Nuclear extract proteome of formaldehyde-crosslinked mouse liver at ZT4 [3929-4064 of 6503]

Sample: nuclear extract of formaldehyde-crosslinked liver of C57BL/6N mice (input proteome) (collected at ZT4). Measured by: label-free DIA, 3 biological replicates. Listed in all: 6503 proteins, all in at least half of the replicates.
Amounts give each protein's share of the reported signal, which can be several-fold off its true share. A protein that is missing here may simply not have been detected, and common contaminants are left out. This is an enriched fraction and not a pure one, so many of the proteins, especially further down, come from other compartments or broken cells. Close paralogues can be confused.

rank	gene_name	protein_id	amount (ppm)	usual_location
3929	Dnmt1	P13864	14	nucleus and cytoplasm
3930	Xrcc5	P27641	14	nucleus and nucleolus
3931	Tlcd2	Q8VC26	14	cell membrane
3932	Gorasp1	Q91X51	14	Golgi
3933	Rai1	Q61818	14	cytoplasm and nucleus
3934	Tasor	Q69ZR9	14	nucleus and chromosome
3935	Rufy1	Q8BIJ7	14	early endosome membrane
3936	Pak1ip1	Q9DCE5	13	nucleus and nucleolus
3937	Rbm19	Q8R3C6	13	nucleus and nucleolus
3938	Daam1	Q8BPM0	13	cytoplasm and cytoskeleton
3939	Agrn	A2ASQ1	13	synapse and cell membrane
3940	Anxa3	O35639	13	
3941	Pten	O08586	13	cytoplasm and nucleus
3942	Gbp5	Q8CFB4	13	cytoplasmic vesicle membrane and Golgi
3943	Lsm14b	Q8CGC4	13	cytoplasm and cytoplasmic ribonucleoprotein granule
3944	Pcf11	G3X9Z4	13	nucleus
3945	Polr1c	P52432	13	nucleus and cytoplasm
3946	Dr1	Q91WV0	13	nucleus
3947	Gsta5	E9Q6L7	13	
3948	Trappc12	Q8K2L8	13	endoplasmic reticulum and nucleus
3949	Ptpn1	P35821	13	endoplasmic reticulum
3950	Dph5	Q9CWQ0	13	
3951	Yes1	Q04736	13	cell membrane and cytoplasm
3952	Rnf181	Q9CY62	13	
3953	Enpep	P16406	13	cell membrane
3954	Zgpat	Q8VDM1	13	nucleus
3955	Sult5a1	Q91X36	13	
3956	Rragc	Q99K70	13	cytoplasm and nucleus
3957	Coq8b	Q566J8	13	mitochondrion and cytoplasm
3958	Rnf14	Q9JI90	13	cytoplasm and nucleus
3959	Cd99l2	Q8BIF0	13	cell membrane and cell junction
3960	Mocs2	Q9Z223	13	cytoplasm and cytosol
3961	Atad2b	E9Q166	13	
3962	Nob1	Q8BW10	13	nucleus
3963	Cdk4	P30285	13	cytoplasm and nucleus
3964	Pcmtd1	P59913	13	cytoplasm and membrane
3965	Plcl2	Q8K394	13	cytoplasm
3966	Ces3b	Q8VCU1	13	endoplasmic reticulum
3967	Herpud2	Q9JJC9	13	membrane
3968	Frmd8	Q3UFK8	13	cytoplasm and cytosol
3969	Atp5a1	D3Z6F5	13	
3970	Etfrf1	Q91V16	13	mitochondrion
3971	Dcp1a	Q91YD3	13	cytoplasm and p-body
3972	Dapk1	Q80YE7	13	
3973	Igfbp2	P47877	13	secreted
3974	Rnmt	Q9D0L8	13	nucleus
3975	Abhd15	Q5F2F2	13	secreted
3976	IntS13	Q8QZV7	13	nucleus and cytoplasm
3977	Apmap	Q9D7N9	13	membrane
3978	Prkar2b	P31324	13	cytoplasm and cell membrane
3979	Arfgef1	G3X9K3	13	cytoplasm and perinuclear region
3980	Lipe	P54310	13	cell membrane and membrane
3981	Prrc1	Q3UPH1	13	Golgi and cytoplasm
3982	Mrpl10	Q3TBW2	13	mitochondrion
3983	Tbc1d10a	P58802	13	cell projection and microvillus
3984	Cygb	Q9CX80	13	cytoplasm and nucleus
3985	Dnm1	P39053	13	cell membrane and membrane
3986	Trak1	Q6PD31	13	cytoplasm and nucleus
3987	Sec14l1	A8Y5H7	13	cytoplasm and Golgi
3988	Acad12	D3Z7X0	13	
3989	Klhdc7a	A2APT9	13	membrane
3990	G6pdx	Q00612	13	cytoplasm and cytosol
3991	Asrgl1	Q8C0M9	13	cytoplasm
3992	Hp	Q61646	13	secreted
3993	Ccdc88c	Q6VGS5	13	cytoplasm and cell junction
3994	Fam20a	Q8CID3	13	secreted and Golgi
3995	Jagn1	Q5XKN4	13	endoplasmic reticulum
3996	P4ha1	Q60715	13	endoplasmic reticulum
3997	C1qb	P14106	13	secreted and cell surface
3998	Ddx47	Q9CWX9	13	nucleus and nucleolus
3999	Surf1	P09925	13	mitochondrion
4000	Rgl3	Q3UYI5	13	
4001	Trip10	Q8CJ53	13	cytoplasm and cytoskeleton
4002	Atxn1	P54254	13	cytoplasm and nucleus
4003	Atp11a	P98197	13	cell membrane and early endosome
4004	Actr5	Q80US4	13	nucleus
4005	Ythdf1	P59326	13	cytoplasm and p-body
4006	Kif2a	P28740	13	cytoplasm and cytoskeleton
4007	Fchsd2	Q3USJ8	13	cytoplasm and cell junction
4008	Nipbl	Q6KCD5	13	nucleus and chromosome
4009	Trim3	Q9R1R2	13	cytoplasm and early endosome
4010	Ppat	Q8CIH9	13	
4011	Rimoc1	Q8BR90	13	cytoplasm and cytosol
4012	Ddx20	Q9JJY4	13	cytoplasm and nucleus
4013	Pum1	Q80U78	13	cytoplasm and p-body
4014	Dut	Q9CQ43	13	nucleus
4015	Carnmt1	Q80UY1	13	cytoplasm and cytosol
4016	Inpp5d	Q9ES52	13	cytoplasm and cell membrane
4017	Lrrc40	Q9CRC8	13	
4018	Lama2	Q60675	13	secreted and extracellular space
4019	Bcas3	Q8CCN5	13	nucleus and cytoplasm
4020	Prkd2	Q8BZ03	13	cytoplasm and cell membrane
4021	Tmem160	Q9D938	13	mitochondrion
4022	Hspa4l	P48722	13	cytoplasm and nucleus
4023	Cpq	Q9WVJ3	13	endoplasmic reticulum and Golgi
4024	Uxs1	Q91XL3	13	Golgi
4025	Rassf8	Q8CJ96	13	
4026	Gna13	P27601	13	membrane and melanosome
4027	Ndufb11	O09111	13	mitochondrion
4028	Tsn	Q62348	13	cytoplasm and nucleus
4029	Ciao3	Q7TMW6	13	
4030	Znf787	Q8BIF9	13	nucleus
4031	Apip	Q9WVQ5	13	cytoplasm
4032	Ogfr	Q99PG2	13	cytoplasm and nucleus
4033	Ncor2	Q9WU42	13	nucleus
4034	Tp53bp1	P70399	13	nucleus and chromosome
4035	Nfxl1	E9Q8I7	13	
4036	Hpx	Q91X72	13	secreted
4037	Siae	P70665	13	lysosome and cytoplasm
4038	Ash2l	Q91X20	13	nucleus
4039	Gm49416	A0A087WRC2	13	
4040	Ubr1	O70481	13	cytoplasm and cytosol
4041	Mrpl16	Q99N93	13	mitochondrion
4042	Znf592	Q8BHZ4	13	nucleus
4043	Stxbp6	Q8R3T5	13	cytoplasm and membrane
4044	Parp14	Q2EMV9	13	nucleus and cytoplasm
4045	Uckl1	Q91YL3	13	cytoplasm and nucleus
4046	Secisbp2	Q3U1C4	13	cytoplasm and nucleus
4047	Rnf149	Q3U2C5	13	membrane
4048	Zc3h8	Q9JJ48	13	nucleus
4049	Chchd7	Q8K2Q5	13	mitochondrion
4050	Q80X32	Q80X32	13	
4051	Nab1	Q61122	13	nucleus
4052	Mrpl55	Q9CZ83	13	mitochondrion
4053	Man1b1	A2AJ15	13	endoplasmic reticulum
4054	Dock4	P59764	13	cell membrane and cytoplasm
4055	Ubqln2	Q9QZM0	13	cytoplasm and nucleus
4056	Irf2	P23906	13	nucleus
4057	Slain2	Q8CI08	13	cytoplasm and cytoskeleton
4058	Tbc1d9b	Q5SVR0	13	membrane
4059	Alg2	Q9DBE8	13	endoplasmic reticulum
4060	Babam1	Q3UI43	13	cytoplasm and nucleus
4061	Tex2	Q6ZPJ0	13	endoplasmic reticulum and nucleus
4062	Nr2f6	P43136	13	nucleus
4063	Gnl3	Q8CI11	13	nucleus and nucleolus
4064	Plin5	Q8BVZ1	13	lipid droplet and cytoplasm